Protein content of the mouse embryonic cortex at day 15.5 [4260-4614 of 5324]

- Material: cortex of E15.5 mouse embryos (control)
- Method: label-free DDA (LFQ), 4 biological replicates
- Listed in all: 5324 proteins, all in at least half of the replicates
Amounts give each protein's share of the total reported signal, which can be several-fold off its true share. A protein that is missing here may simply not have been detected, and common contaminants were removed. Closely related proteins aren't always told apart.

Ttr (Transthyretin): 15 ppm, detected in 3 of 4; Wipf2 (WAS/WASL-interacting protein family member 2): 15 ppm; Taf7 (Transcription initiation factor TFIID subunit 7): 15 ppm; Sfswap (Splicing factor, suppressor of white-apricot homolog): 15 ppm; Rps6ka1 (Ribosomal protein S6 kinase alpha-1): 15 ppm; Borcs7 (BLOC-1-related complex subunit 7): 15 ppm; Stim2 (Stromal interaction molecule 2): 15 ppm; Derl1 (Derlin-1): 15 ppm; Rnf7 (RING-box protein 2): 15 ppm; Id4 (DNA-binding protein inhibitor ID-4): 15 ppm; Nkiras2 (NF-kappa-B inhibitor-interacting Ras-like protein 2): 15 ppm; Abat (4-aminobutyrate aminotransferase, mitochondrial): 15 ppm; Slc39a7 (Zinc transporter SLC39A7): 15 ppm, detected in 3 of 4; Cdc40 (Pre-mRNA-processing factor 17): 15 ppm; Arid4b (AT-rich interactive domain-containing protein 4B): 15 ppm; Minpp1 (Multiple inositol polyphosphate phosphatase 1): 15 ppm, detected in 2 of 4; Tanc2 (Protein TANC2): 15 ppm; Gtpbp10 (GTP-binding protein 10): 15 ppm, detected in 3 of 4; Tab2 (TGF-beta-activated kinase 1 and MAP3K7-binding protein 2): 15 ppm, detected in 3 of 4; Arhgap32 (Rho GTPase-activating protein 32): 15 ppm; Tars3 (Threonine--tRNA ligase 2, cytoplasmic): 15 ppm.
Ddrgk1 (DDRGK domain-containing protein 1): 15 ppm, detected in 3 of 4; Ptpra (Receptor-type tyrosine-protein phosphatase alpha): 15 ppm; Creld2 (Protein disulfide isomerase Creld2): 15 ppm; Pik3r1 (Phosphatidylinositol 3-kinase regulatory subunit alpha): 15 ppm; Slc25a25 (Mitochondrial adenyl nucleotide antiporter SLC25A25): 15 ppm; Pnisr (Arginine/serine-rich protein PNISR): 15 ppm; Bid (BH3-interacting domain death agonist): 15 ppm; Amz2 (Archaemetzincin-2): 15 ppm; Gnl2 (Nucleolar GTP-binding protein 2): 15 ppm; Znf318 (Zinc finger protein 318): 15 ppm; Mrps16 (Small ribosomal subunit protein bS16m): 15 ppm; Rap2b (Ras-related protein Rap-2b): 15 ppm; Rbm12b1/Rbm12b2 (RNA-binding protein 12B-A): 15 ppm; Arx (Homeobox protein ARX): 15 ppm; Tpgs1 (Tubulin polyglutamylase complex subunit 1): 15 ppm; Armt1 (Damage-control phosphatase ARMT1): 15 ppm, detected in 3 of 4; Spart (Spartin): 15 ppm; Scfd2 (Sec1 family domain-containing protein 2): 15 ppm; Smpd2 (Sphingomyelin phosphodiesterase 2): 15 ppm; Eml1 (Echinoderm microtubule-associated protein-like 1): 15 ppm; Ccna2 (Cyclin-A2): 15 ppm.
Inppl1 (Phosphatidylinositol 3,4,5-trisphosphate 5-phosphatase 2): 15 ppm; Hmgcr (3-hydroxy-3-methylglutaryl-coenzyme A reductase): 15 ppm; Gmppa (Mannose-1-phosphate guanylyltransferase regulatory subunit alpha): 15 ppm; Dnal1 (Dynein axonemal light chain 1): 15 ppm; Nfxl1 (Nuclear transcription factor, X-box binding-like 1): 15 ppm; Plcl2 (Inactive phospholipase C-like protein 2): 15 ppm; Cd93 (Complement component C1q receptor): 15 ppm; Mrps24 (Small ribosomal subunit protein uS3m): 15 ppm; Mrpl16 (Large ribosomal subunit protein uL16m): 15 ppm; Syngr3 (Synaptogyrin-3): 15 ppm; Gins1 (DNA replication complex GINS protein PSF1): 15 ppm; Dera (Deoxyribose-phosphate aldolase): 15 ppm; Cnot4 (CCR4-NOT transcription complex subunit 4): 15 ppm; Opa3 (Optic atrophy 3 protein homolog): 15 ppm; Chid1 (Chitinase domain-containing protein 1): 15 ppm; Mrps12 (Small ribosomal subunit protein uS12m): 15 ppm; Pik3r2 (Phosphatidylinositol 3-kinase regulatory subunit beta): 15 ppm; N4bp1 (NEDD4-binding protein 1): 15 ppm, detected in 3 of 4; Ddx41 (Probable ATP-dependent RNA helicase DDX41): 15 ppm; Eppk1 (Epiplakin): 15 ppm; Bcl10 (B-cell lymphoma/leukemia 10): 15 ppm.
Dip2c (Dip2c protein): 15 ppm; Mtmr6 (Phosphatidylinositol-3,5-bisphosphate 3-phosphatase MTMR6): 15 ppm; Rab24 (Ras-related protein Rab-24): 15 ppm; Septin10 (Septin-10): 15 ppm; Tada3 (Transcriptional adapter 3): 15 ppm; Aplp2 (Amyloid beta precursor like protein 2): 15 ppm; Tspan14 (Tetraspanin-14): 15 ppm; Fga (Fibrinogen alpha chain): 15 ppm; Lias (Lipoyl synthase, mitochondrial): 15 ppm; Otud4 (OTU domain-containing protein 4): 15 ppm; Cactin (Splicing factor Cactin): 15 ppm, detected in 3 of 4; Hmga1 (High mobility group protein HMG-I/HMG-Y): 15 ppm, detected in 2 of 4; Agpat4 (1-acyl-sn-glycerol-3-phosphate acyltransferase delta): 15 ppm; Pptc7 (Protein phosphatase PTC7 homolog): 15 ppm; Psd2 (PH and SEC7 domain-containing protein 2): 15 ppm; Slain1 (SLAIN motif-containing protein 1): 15 ppm, detected in 3 of 4; Nradd (Death domain-containing membrane protein NRADD): 15 ppm, detected in 3 of 4; Olfm1 (Noelin): 15 ppm; Lrch3 (DISP complex protein LRCH3): 15 ppm; Nme4 (Nucleoside diphosphate kinase, mitochondrial): 15 ppm; Asdurf (Asnsd1 upstream reading frame): 15 ppm.
Lamp2 (Lysosome-associated membrane glycoprotein 2): 15 ppm, detected in 3 of 4; Rfx1 (MHC class II regulatory factor RFX1): 15 ppm; Vps36 (Vacuolar protein-sorting-associated protein 36): 15 ppm; Pja2 (E3 ubiquitin-protein ligase Praja-2): 15 ppm, detected in 3 of 4; Nubpl (Iron-sulfur cluster transfer protein NUBPL): 15 ppm; Ferry3 (FERRY endosomal RAB5 effector complex subunit 3): 15 ppm; Rab3gap2 (Rab3 GTPase-activating protein non-catalytic subunit): 15 ppm; Coq3 (Ubiquinone biosynthesis O-methyltransferase, mitochondrial): 15 ppm; Macroh2a2 (Core histone macro-H2A.2): 15 ppm; Nme3 (Nucleoside diphosphate kinase 3): 15 ppm; Ints10 (Integrator complex subunit 10): 15 ppm; Fdx1 (Adrenodoxin, mitochondrial): 15 ppm; Actr8 (Actin-related protein 8): 15 ppm; Slc35e1 (Solute carrier family 35 member E1): 15 ppm; Sord (Sorbitol dehydrogenase): 15 ppm; Myt1 (Myelin transcription factor 1): 15 ppm; Ten1 (CST complex subunit TEN1): 15 ppm, detected in 3 of 4; Ciao3 (Cytosolic iron-sulfur assembly component 3): 15 ppm; Tfdp1 (Transcription factor Dp-1): 15 ppm; Dars2 (Aspartate--tRNA ligase, mitochondrial): 15 ppm; Fam169a (Soluble lamin-associated protein of 75 kDa): 15 ppm.
Zzef1 (Zinc finger ZZ-type and EF-hand domain-containing protein 1): 15 ppm; Iqcb1 (IQ calmodulin-binding motif-containing protein 1): 15 ppm; Pacc1 (Proton-activated chloride channel): 15 ppm, detected in 3 of 4; Pikfyve (1-phosphatidylinositol 3-phosphate 5-kinase): 15 ppm; Vezt (Vezatin): 14 ppm; Ctsa (Lysosomal protective protein): 14 ppm; Pan2 (PAN2-PAN3 deadenylation complex catalytic subunit Pan2): 14 ppm; Vwa8 (von Willebrand factor A domain-containing protein 8): 14 ppm; Gabbr1 (Gamma-aminobutyric acid type B receptor subunit 1): 14 ppm; Echdc1 (Ethylmalonyl-CoA decarboxylase): 14 ppm; Dnajb2 (DnaJ homolog subfamily B member 2): 14 ppm; Ddt (D-dopachrome decarboxylase): 14 ppm, detected in 3 of 4; Trip6 (Thyroid receptor-interacting protein 6): 14 ppm; Fut11 (GDP-fucose protein O-fucosyltransferase 4): 14 ppm; Mrpl19 (Large ribosomal subunit protein bL19m): 14 ppm; Golm1 (Golgi membrane protein 1): 14 ppm; Mrpl55 (Large ribosomal subunit protein mL55): 14 ppm; Pdzd8 (PDZ domain-containing protein 8): 14 ppm; Ankrd13a (Ankyrin repeat domain-containing protein 13A): 14 ppm; Cblb (E3 ubiquitin-protein ligase CBL-B): 14 ppm; Esf1 (ESF1 homolog): 14 ppm.
Sfxn5 (Sideroflexin-5): 14 ppm; Surf6 (Surfeit locus protein 6): 14 ppm; Lyplal1 (Lysophospholipase-like protein 1): 14 ppm, detected in 3 of 4; Rptor (Regulatory-associated protein of mTOR): 14 ppm; Taok2 (Serine/threonine-protein kinase TAO2): 14 ppm; Hs6st2 (Heparan-sulfate 6-O-sulfotransferase 2): 14 ppm; Ddx25 (ATP-dependent RNA helicase DDX25): 14 ppm, detected in 3 of 4; Zmym3 (Zinc finger MYM-type protein 3): 14 ppm; Nmd3 (60S ribosomal export protein NMD3): 14 ppm; Eed (Polycomb protein EED): 14 ppm; Cplx1 (Complexin-1): 14 ppm, detected in 3 of 4; Wrnip1 (ATPase WRNIP1): 14 ppm; Atp2c1 (Calcium-transporting ATPase type 2C member 1): 14 ppm; Odr4 (Protein odr-4 homolog): 14 ppm; Hras (GTPase HRas): 14 ppm; Abcb10 (ATP-binding cassette sub-family B member 10, mitochondrial): 14 ppm; Alg9 (Alpha-1,2-mannosyltransferase ALG9): 14 ppm; Wdr54 (WD repeat-containing protein 54): 14 ppm; Gria1 (Glutamate receptor 1): 14 ppm, detected in 3 of 4; Med13 (Mediator of RNA polymerase II transcription subunit 13): 14 ppm; Zfyve1 (Zinc finger FYVE domain-containing protein 1): 14 ppm.
Abhd11 (sn-1-specific diacylglycerol lipase ABHD11): 14 ppm, detected in 3 of 4; Ksr1 (Kinase suppressor of Ras 1): 14 ppm; Rnf181 (E3 ubiquitin-protein ligase RNF181): 14 ppm; Ints6 (Integrator complex subunit 6): 14 ppm; LRWD1 (Leucine-rich repeat and WD repeat-containing protein 1): 14 ppm; Sp3 (Transcription factor Sp3): 14 ppm; Wnk3 (Serine/threonine-protein kinase WNK3): 14 ppm; Znf146 (Zinc finger protein OZF): 14 ppm; Pla2g15 (Lysosomal phospholipase A and acyltransferase): 14 ppm; Rpp40 (Ribonuclease P protein subunit p40): 14 ppm; Cdk7 (Cyclin-dependent kinase 7): 14 ppm; Apoh (Beta-2-glycoprotein 1): 14 ppm, detected in 3 of 4; Nagk (N-acetyl-D-glucosamine kinase): 14 ppm; Ipo8 (Importin-8): 14 ppm; Snx16 (Sorting nexin-16): 14 ppm; Mrps25 (Small ribosomal subunit protein mS25): 14 ppm, detected in 3 of 4; Ep300 (Histone acetyltransferase p300): 14 ppm; Map3k7 (Mitogen-activated protein kinase kinase kinase 7): 14 ppm; Cul4a (Cullin-4A): 14 ppm, detected in 3 of 4; Coprs (Coordinator of PRMT5 and differentiation stimulator): 14 ppm, detected in 3 of 4; Shb (SH2 domain-containing adapter protein B): 14 ppm.
Tcp11l1 (T-complex protein 11-like protein 1): 14 ppm; Obi1 (ORC ubiquitin ligase 1): 14 ppm, detected in 3 of 4; Znf652 (Zinc finger protein 652): 14 ppm; Tbc1d22a (TBC1 domain family member 22A): 14 ppm; Xpo4 (Exportin-4): 14 ppm, detected in 3 of 4; Znf768 (Zinc finger protein 768): 14 ppm, detected in 3 of 4; Ncoa2 (Nuclear receptor coactivator 2): 14 ppm; Cep41 (Centrosomal protein of 41 kDa): 14 ppm; Nsd2 (Histone-lysine N-methyltransferase NSD2): 14 ppm; Oxr1 (Oxidation resistance protein 1): 14 ppm; Apba2 (Amyloid-beta A4 precursor protein-binding family A member 2): 14 ppm; Camk2a (Calcium/calmodulin-dependent protein kinase type II subunit alpha): 14 ppm; Cps1 (Carbamoyl-phosphate synthase [ammonia], mitochondrial): 14 ppm, detected in 2 of 4; Ufl1 (E3 UFM1-protein ligase 1): 14 ppm; Vps8 (Vacuolar protein sorting-associated protein 8 homolog): 14 ppm; Gins2 (DNA replication complex GINS protein PSF2): 14 ppm; Nol12 (Nucleolar protein 12): 14 ppm; Zfp607a (Zinc finger protein 607A): 14 ppm; Tpd52 (Tumor protein D52): 14 ppm; Fcsk (L-fucose kinase): 14 ppm; Ythdc1 (YTH domain-containing protein 1): 14 ppm.
Riox1 (Ribosomal oxygenase 1): 14 ppm; Npl (N-acetylneuraminate lyase): 14 ppm, detected in 3 of 4; Htt (Huntingtin): 14 ppm; Gpatch4 (G patch domain-containing protein 4): 14 ppm, detected in 3 of 4; Pnma8b (PNMA family member 8B): 14 ppm; Aktip (AKT-interacting protein): 14 ppm; Msh3 (DNA mismatch repair protein Msh3): 14 ppm; Znf609 (Zinc finger protein 609): 14 ppm; Usp33 (Ubiquitin carboxyl-terminal hydrolase 33): 14 ppm, detected in 3 of 4; R3hcc1 (R3H and coiled-coil domain-containing protein 1): 14 ppm; Ubtf (Nucleolar transcription factor 1): 14 ppm; Ubac2 (Ubiquitin-associated domain-containing protein 2): 14 ppm; Pard3 (Partitioning defective 3 homolog): 14 ppm; Ldlr (Low-density lipoprotein receptor): 14 ppm; Tapt1 (Transmembrane anterior posterior transformation protein 1): 14 ppm; Fat3 (Protocadherin Fat 3): 14 ppm, detected in 3 of 4; Jakmip2 (Janus kinase and microtubule interacting protein 2): 14 ppm; Dnajb12 (DnaJ homolog subfamily B member 12): 13 ppm; Dxo (Decapping and exoribonuclease protein): 13 ppm; Med9 (Mediator of RNA polymerase II transcription subunit 9): 13 ppm; Telo2 (Telomere length regulation protein TEL2 homolog): 13 ppm.
Lmcd1 (LIM and cysteine-rich domains protein 1): 13 ppm; Melk (Maternal embryonic leucine zipper kinase): 13 ppm; Thoc5 (THO complex subunit 5 homolog): 13 ppm; Rcor1 (REST corepressor 1): 13 ppm; Sirt6 (NAD-dependent protein deacylase sirtuin-6): 13 ppm; Ccdc90b (Coiled-coil domain-containing protein 90B, mitochondrial): 13 ppm, detected in 3 of 4; Senp1 (Sentrin-specific protease 1): 13 ppm, detected in 3 of 4; Slc25a46 (Mitochondrial outer membrane protein SLC25A46): 13 ppm; Slc12a7 (Solute carrier family 12 member 7): 13 ppm; Limd1 (LIM domain-containing protein 1): 13 ppm; Ascc2 (Activating signal cointegrator 1 complex subunit 2): 13 ppm; Foxp4 (Forkhead box protein P4): 13 ppm, detected in 3 of 4; Vwa5a (von Willebrand factor A domain-containing protein 5A): 13 ppm; Sufu (Suppressor of fused homolog): 13 ppm; Klhl25 (Kelch-like protein 25): 13 ppm; Tfb1m (Dimethyladenosine transferase 1, mitochondrial): 13 ppm; Mllt1 (Btk-PH-domain binding protein): 13 ppm; Ttc7b (Tetratricopeptide repeat protein 7B): 13 ppm; Arrb2 (Beta-arrestin-2): 13 ppm; Mical3 ([F-actin]-monooxygenase MICAL3): 13 ppm; Rpf2 (Ribosome production factor 2 homolog): 13 ppm.
Gpc6 (Glypican-6): 13 ppm, detected in 3 of 4; Pak1ip1 (p21-activated protein kinase-interacting protein 1): 13 ppm; Paxbp1 (PAX3- and PAX7-binding protein 1): 13 ppm; Sox3 (Transcription factor SOX-3): 13 ppm, detected in 3 of 4; Hic2 (Hypermethylated in cancer 2 protein): 13 ppm; Spns1 (Protein spinster homolog 1): 13 ppm; Glb1 (Beta-galactosidase): 13 ppm; Med4 (Mediator of RNA polymerase II transcription subunit 4): 13 ppm; Vma12 (Vacuolar ATPase assembly protein VMA12): 13 ppm; Polr3c (DNA-directed RNA polymerase III subunit RPC3): 13 ppm; Brd9 (Bromodomain-containing protein 9): 13 ppm; Q9D7E4 (UPF0449 protein C19orf25 homolog): 13 ppm, detected in 3 of 4; Gcc1 (GRIP and coiled-coil domain-containing protein 1): 13 ppm, detected in 3 of 4; Wwc1 (Protein KIBRA): 13 ppm; Dgki (Diacylglycerol kinase iota): 13 ppm; Marf1 (Meiosis regulator and mRNA stability factor 1): 13 ppm; Sox4 (Transcription factor SOX-4): 13 ppm; Gfer (FAD-linked sulfhydryl oxidase ALR): 13 ppm, detected in 3 of 4; Suz12 (Polycomb protein Suz12): 13 ppm; Haghl (Hydroxyacylglutathione hydrolase-like protein): 13 ppm, detected in 3 of 4; Nkap (NF-kappa-B-activating protein): 13 ppm.
Pcdh19 (Protocadherin-19): 13 ppm; Keap1 (Kelch-like ECH-associated protein 1): 13 ppm; Rogdi (Protein rogdi homolog): 13 ppm, detected in 3 of 4; Elfn2 (Protein phosphatase 1 regulatory subunit 29): 13 ppm; Dapk1 (Death-associated protein kinase 1): 13 ppm; Rad54l2 (Helicase ARIP4): 13 ppm; Aff4 (AF4/FMR2 family member 4): 13 ppm; Klf12 (Krueppel-like factor 12): 13 ppm, detected in 3 of 4; Arfgef1 (Brefeldin A-inhibited guanine nucleotide-exchange protein 1): 13 ppm; Chmp2b (Charged multivesicular body protein 2b): 13 ppm, detected in 3 of 4; Dhx16 (Pre-mRNA-splicing factor ATP-dependent RNA helicase DHX16): 13 ppm; Agl (Glycogen debranching enzyme): 13 ppm; Thada (tRNA (32-2'-O)-methyltransferase regulator THADA): 13 ppm; Rb1cc1 (RB1-inducible coiled-coil protein 1): 13 ppm; Wdr59 (GATOR2 complex protein WDR59): 13 ppm, detected in 3 of 4; Nedd1 (Protein NEDD1): 13 ppm; Ptgr3 (Prostaglandin reductase-3): 13 ppm; Katnal1 (Katanin p60 ATPase-containing subunit A-like 1): 13 ppm; Pigk (GPI-anchor transamidase): 13 ppm; 5730455P16Rik (Protein Njmu-R1): 13 ppm, detected in 3 of 4; Cpt1a (Carnitine O-palmitoyltransferase 1, liver isoform): 13 ppm.
Tom1 (Target of Myb1 membrane trafficking protein): 13 ppm; 5031439G07Rik (Uncharacterized protein KIAA0930 homolog): 13 ppm; Fam177a1 (Protein FAM177A1): 13 ppm, detected in 3 of 4; Tmem30a/Tmem30b (Cell cycle control protein 50A): 13 ppm; Dtd1 (D-aminoacyl-tRNA deacylase 1): 13 ppm; Abca17 (ATP-binding cassette sub-family A member 17): 13 ppm; Q3U6N9 (UPF0488 protein C8orf33 homolog): 13 ppm, detected in 3 of 4; Gmeb1 (Glucocorticoid modulatory element-binding protein 1): 13 ppm; Hscb (Iron-sulfur cluster co-chaperone protein HscB): 13 ppm; Ptprg (Receptor-type tyrosine-protein phosphatase gamma): 13 ppm; Traf6 (TNF receptor-associated factor 6): 13 ppm; Traf2 (TNF receptor-associated factor 2): 13 ppm; Cluap1 (Clusterin-associated protein 1): 13 ppm; Heatr6 (HEAT repeat-containing protein 6): 13 ppm; Zfp362 (Zinc finger protein 362): 13 ppm, detected in 3 of 4; Nrxn1 (Neurexin-1): 13 ppm; Xylb (Xylulose kinase): 13 ppm; Gga3 (ADP-ribosylation factor-binding protein GGA3): 13 ppm; Parp2 (Poly [ADP-ribose] polymerase 2): 13 ppm; Tsen54 (tRNA-splicing endonuclease subunit Sen54): 13 ppm; Tsr2 (Pre-rRNA-processing protein TSR2 homolog): 13 ppm.
Ptov1 (Prostate tumor-overexpressed gene 1 protein homolog): 13 ppm; Slc27a1 (Long-chain fatty acid transport protein 1): 13 ppm; Foxp1 (Forkhead box protein P1): 13 ppm, detected in 3 of 4; Rspry1 (RING finger and SPRY domain-containing protein 1): 13 ppm, detected in 2 of 4; Capn5 (Calpain-5): 13 ppm; Rlig1 (RNA ligase 1): 13 ppm, detected in 3 of 4; Retreg3 (Reticulophagy regulator 3): 13 ppm; Golga7 (Golgin subfamily A member 7): 13 ppm; Ndufaf5 (Arginine-hydroxylase NDUFAF5, mitochondrial): 13 ppm; Zfp869 (Zinc finger protein 869): 13 ppm; Mrps15 (Small ribosomal subunit protein uS15m): 13 ppm, detected in 3 of 4; Rpgr (X-linked retinitis pigmentosa GTPase regulator): 13 ppm; Ascc1 (Activating signal cointegrator 1 complex subunit 1): 13 ppm; Usp8 (Ubiquitin carboxyl-terminal hydrolase 8): 13 ppm; Dnaaf5 (Dynein axonemal assembly factor 5): 13 ppm; Vps39 (Vam6/Vps39-like protein): 13 ppm; Slc30a9 (Proton-coupled zinc antiporter SLC30A9, mitochondrial): 13 ppm, detected in 3 of 4; Taf12 (Transcription initiation factor TFIID subunit 12): 13 ppm; Dusp3 (Dual specificity protein phosphatase 3): 13 ppm; Ermp1 (Endoplasmic reticulum metallopeptidase 1): 12 ppm; Ube3c (Ubiquitin-protein ligase E3C): 12 ppm, detected in 3 of 4.
Castor2 (Cytosolic arginine sensor for mTORC1 subunit 2): 12 ppm; Mpp3 (MAGUK p55 subfamily member 3): 12 ppm; Coq6 (Ubiquinone biosynthesis monooxygenase COQ6, mitochondrial): 12 ppm; Pex39 (Peroxisomal biogenesis factor 39): 12 ppm; Tbc1d16 (TBC1 domain family, member 16): 12 ppm; Tmem126a (Transmembrane protein 126A): 12 ppm; Hspb1 (Heat shock protein beta-1): 12 ppm; Ocrl (Inositol polyphosphate 5-phosphatase OCRL): 12 ppm; Gtf2a2 (Transcription initiation factor IIA subunit 2): 12 ppm; Mrpl54 (Large ribosomal subunit protein mL54): 12 ppm; Gcfc2 (Intron Large complex component GCFC2): 12 ppm; Sh3bp2 (SH3 domain-binding protein 2): 12 ppm, detected in 3 of 4; Thoc3 (THO complex subunit 3): 12 ppm; Zbtb14 (Zinc finger and BTB domain-containing protein 14): 12 ppm; Lysmd1 (LysM and putative peptidoglycan-binding domain-containing protein 1): 12 ppm; Jmjd1c (Probable JmjC domain-containing histone demethylation protein 2C): 12 ppm; Smcr8 (Guanine nucleotide exchange protein SMCR8): 12 ppm; Get4 (Golgi to ER traffic protein 4 homolog): 12 ppm; Mapk10 (Mitogen-activated protein kinase 10): 12 ppm; Bloc1s1 (Biogenesis of lysosome-related organelles complex 1 subunit 1): 12 ppm; Lamb1 (Laminin subunit beta-1): 12 ppm.
Dennd11 (DENN domain-containing protein 11): 12 ppm; Rpain (RPA-interacting protein): 12 ppm, detected in 3 of 4; Fxn (Frataxin, mitochondrial): 12 ppm; Msl1 (Male-specific lethal 1 homolog): 12 ppm; Fam32a (Protein FAM32A): 12 ppm, detected in 3 of 4; Dzip3 (E3 ubiquitin-protein ligase DZIP3): 12 ppm; Myl9 (Myosin regulatory light polypeptide 9): 12 ppm, detected in 3 of 4; Kbtbd2 (Kelch repeat and BTB domain-containing protein 2): 12 ppm; Znf703 (Zinc finger protein 703): 12 ppm; Uprt (Uracil phosphoribosyltransferase homolog): 12 ppm; Pgghg (Protein-glucosylgalactosylhydroxylysine glucosidase): 12 ppm; Nhsl1 (NHS-like protein 1): 12 ppm; Magi2 (Membrane-associated guanylate kinase, WW and PDZ domain-containing protein 2): 12 ppm, detected in 3 of 4; Glipr2 (Golgi-associated plant pathogenesis-related protein 1): 12 ppm, detected in 3 of 4; Aagab (Alpha- and gamma-adaptin-binding protein p34): 12 ppm; Msl3 (MSL complex subunit 3): 12 ppm; Pcdh1 (Protocadherin 1): 12 ppm; Rab4a (Ras-related protein Rab-4A): 12 ppm; Ikbkg (NF-kappa-B essential modulator): 12 ppm.